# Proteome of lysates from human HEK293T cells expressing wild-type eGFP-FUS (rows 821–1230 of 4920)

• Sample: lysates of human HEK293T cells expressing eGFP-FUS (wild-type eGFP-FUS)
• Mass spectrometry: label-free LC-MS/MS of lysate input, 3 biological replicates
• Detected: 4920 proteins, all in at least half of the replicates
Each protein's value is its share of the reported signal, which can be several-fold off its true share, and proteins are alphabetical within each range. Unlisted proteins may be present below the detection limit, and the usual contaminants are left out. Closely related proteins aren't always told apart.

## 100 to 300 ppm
• AARS2
• ABCF1
• ABHD10
• ACBD3
• ACP1
• ADSS2
• AGPS
• AK1
• ALYREF
• ANKFY1
• ANKHD1
• AP1G1
• AP2A2
• APEH
• ARFGEF2
• ARPC1A
• ARPC2
• ARPC4
• ATP1B3
• ATP6V0A1
• ATP6V1B2
• BOLA2
• BSG
• BUB3
• BZW2
• CAND2
• CAPN1
• CAPNS1
• CARS1
• CDC42
• CDC42BPB
• CDK12
• CDK4
• CENPE
• CEP170
• CKAP4
• CLASP1
• CLIP1
• CLNS1A
• CMPK1
• CNBP
• CNDP2
• COLGALT1
• COMT
• COPG2
• COPS3
• COPS6
• COPZ1
• CORO1C
• CPNE3
• CPS1
• CPT2
• CRYZ
• CSNK2A1/CSNK2A3
• CSTF2
• CTR9
• CUL1
• CUTA
• DBI
• DBN1
• DCXR
• DDOST
• DDX20
• DDX46
• DDX6
• DHX29
• DHX38
• DHX57
• DICER1
• DNAAF5
• DNAJB1
• DOCK1
• DPP3
• DPYSL2
• DSTN
• DTYMK
• DUT
• ECH1
• ECI1
• EEF1A2
• EEF1E1
• EFL1
• EIF1
• EIF3K
• EIF4G3
• EIF5
• EIF6
• ELOB
• EPS15L1
• ESYT1
• ETF1
• EXOC4
• FAM120A
• FARSA
• FHL1
• FKBP10
• FKBP1A
• FKBP3
• FMC1/LUC7L2
• FSCN1
• GATD3
• GLG1
• GLOD4
• GLS
• GOLGA4
• GSR
• GSS
• GSTM2
• GSTM3
• H1-4
• HAT1
• HEATR5B
• HERC2
• HGS
• HK2
• HMGB2
• HMGB3
• HNRNPA3
• HNRNPAB
• HNRNPC
• HNRNPF
• HNRNPR
• HSD17B12
• HSPB1
• HSPBP1
• IDH2
• IDH3B
• IPO8
• ITPA
• KCTD12
• KDELR2
• KIF1A
• KIF21A
• KIFBP
• KLC1
• KPNA6
• LAMP2
• LETM1
• LIG1
• LMAN2
• LMF2
• LRRC40
• LRRFIP1
• MAD2L1
• MAP1A
• MAPRE2
• MAT2B
• MCCC2
• ME2
• MPI
• MPST
• MTREX
• MYL12A
• NAA10
• NAA50
• NAE1
• NAXE
• NBAS
• NDC1
• NEMF
• NLN
• NONO
• NSFL1C
• NUP153
• NUP93
• OSBP
• PAFAH1B2
• PAPSS1
• PCNT
• PDE12
• PDLIM1
• PDS5A
• PDXK
• PFDN2
• PFKM
• PFN2
• PGM2
• PGM3
• PGP
• PIKFYVE
• PIN1
• PKN2
• PLIN3
• PLS1
• PMPCB
• POLR1A
• POR
• PPAT
• PPID
• PPIF
• PPME1
• PPP4R3A
• PPP5C
• PPP6C
• PPP6R3
• PREP
• PRKAR2A
• PSMD10
• PSMD8
• PSME1
• PTMA
• PTPA
• PTPN11
• PYCR2
• RAB11B
• RAB14
• RAB3GAP1
• RAB5C
• RBM26
• RCN1
• RDX
• RER1
• RFT1
• RO60
• RPL18A
• RPL26
• RPL32
• RPL35
• RPL36
• RPN2
• RPS21
• RPS26
• RPS27
• RRBP1
• RSL1D1
• RSU1
• RTRAF
• SACS
• SBDS
• SCFD1
• SEC13
• SEC24B
• SEPHS1
• SEPTIN11
• SGTA
• SH3GL1
• SKIC3
• SLIRP
• SNRPD2
• SNRPF
• SNX2
• SNX3
• SPAG5
• SPTBN5
• SRCAP
• SRP14
• STAG2
• STT3A
• SUB1
• SUCLG1
• SUMF2
• SYAP1
• SYMPK
• TACC3
• TARBP1
• TBC1D9B
• TCAF1
• TCERG1
• TCOF1
• TFG
• THOP1
• TIMELESS
• TMEM33
• TNKS1BP1
• TOMM34
• TPD52L2
• TRAPPC8
• TRIP11
• TRMT10C
• TSC2
• TSFM
• TSNAX
• TUBA1C
• TUBG1/TUBG2
• TWF2
• TXLNA
• TXNDC17
• TXNL1
• TXNRD1
• U2AF2
• UBA3
• UBE2D3
• UBE2I
• UBE2K
• UBE2M
• UBE2V2
• UBE4B
• UBR1
• UBXN1
• UCHL3
• UCHL5
• UCK2
• UMPS
• UQCRC1
• USP11
• USP14
• USP15
• VDAC2
• VPS13D
• WASHC2A
• WDR44
• YTHDC2
• YWHAH
• ZMYM4

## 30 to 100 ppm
• AASDHPPT
• ACSL3
• ADD1
• ADK
• ANAPC1
• APMAP
• ATP5F1C
• CCAR1
• CDV3
• CFL2
• CLPP
• CLPTM1L
• CNPY2
• COPS8
• CORO7
• CTSD
• DLST
• DSG2
• EIF2B1
• EIF2S2
• EPB41
• EPHX1
• EPS15
• ERO1A
• FAM50A
• FERMT2
• FOCAD
• FTH1
• GALK1
• GEMIN4
• GET3
• GLUL
• GPHN
• H3-3A
• HDDC2
• HEATR3
• HEATR5A
• HECTD4
• HERC1
• HMBS
• HMGCS1
• HMOX2
• HNRNPUL1
• IDH3G
• ISYNA1
• JUP
• KPNA1
• LCLAT1
• LTN1
• MAP1S
• MAP2K1
• MAP7D1
• MARCKSL1
• MTHFD2
• NAA25
• NCDN
• NCSTN
• NEDD8
• NEK9
• NHLRC2
• NIPSNAP1
• NMT1
• NOP2
• NPC1
• PAFAH1B3
• PLOD2
• POLRMT
• PPIH
• PPM1F
• PPP6R1
• PUS7
• QRICH1
• RBM28
• RCC1
• RECQL
• RELCH
• RPAP1
• RPS28
• RTCA
• SCP2
• SDHA
• SERPINB6
• SKIC2
• SLC25A6
• SLC38A2
• SNRPD3
• SOAT1
• SRPRB
• STAT1
• STT3B
• SUCLA2
• SUCLG2
• TIMM44
• TIPRL
• TMED10
• TMX1
• TRIP13
• TRMT1
• TRMT112
• TRRAP
• TUBB6
• UAP1
• UQCRC2
• USP47
• VDAC1
• VTA1